== ZMO0252 – Major intrinsic protein, Zymomonas mobilis ==

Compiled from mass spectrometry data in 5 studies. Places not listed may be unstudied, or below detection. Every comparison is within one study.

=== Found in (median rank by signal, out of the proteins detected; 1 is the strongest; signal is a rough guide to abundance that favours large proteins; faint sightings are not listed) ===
• cultured cells | no. 400 of 1500 (5 studies, 140 to 990)

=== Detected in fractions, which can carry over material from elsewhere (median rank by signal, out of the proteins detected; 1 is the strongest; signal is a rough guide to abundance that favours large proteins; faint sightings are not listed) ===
• cultured cells, culture medium | no. 130 of 1200 (1 study)

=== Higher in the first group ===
• cell pellets of Zymomonas mobilis ZM4 expressing Caulobacter crescentus glycosyl hydrolase GH3; sucrose-adapted growth vs glucose growth: 6.4-fold (n=3)
• extracellular fraction (culture supernatant) of Zymomonas mobilis ZM4 expressing Caulobacter crescentus glycosyl hydrolase GH3; sucrose-adapted growth vs glucose growth: 1.9-fold (n=3)
• Zymomonas mobilis ZM4 cultures grown anaerobically; 0.6 M ethanol vs untreated minimal medium: 1.6-fold (n=3)

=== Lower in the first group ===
• xylose-utilizing Zymomonas mobilis 2032 cells fermenting synthetic hydrolysate; lignocellulose-derived inhibitors vs none, mid-glucose phase: 3.8-fold (n=3)
• xylose-utilizing Zymomonas mobilis 2032 cells fermenting synthetic hydrolysate; lignocellulose-derived inhibitors vs none, late-glucose phase: 4.6-fold (n=3)
• xylose-utilizing Zymomonas mobilis 2032 cells fermenting synthetic hydrolysate; lignocellulose-derived inhibitors vs none, early-xylose phase: 4.7-fold (n=3)
• xylose-utilizing Zymomonas mobilis 2032 cells fermenting synthetic hydrolysate; lignocellulose-derived inhibitors vs none, late-xylose phase: 3.7-fold (n=3)
• extracellular fraction (culture supernatant) of Zymomonas mobilis ZM4 expressing Caulobacter crescentus glycosyl hydrolase GH3; cellobiose-adapted growth vs glucose growth: 13-fold (n=3)
• Zymomonas mobilis ZM4 cultures grown anaerobically; 25% hydrolysate vs minimal medium: 110-fold (n=3)
• Zymomonas mobilis ZM4 cultures grown anaerobically; 50% hydrolysate vs minimal medium: 1300-fold (n=3)
• Zymomonas mobilis ZM4 cultures grown anaerobically; 100% hydrolysate vs minimal medium: 1800-fold (n=3)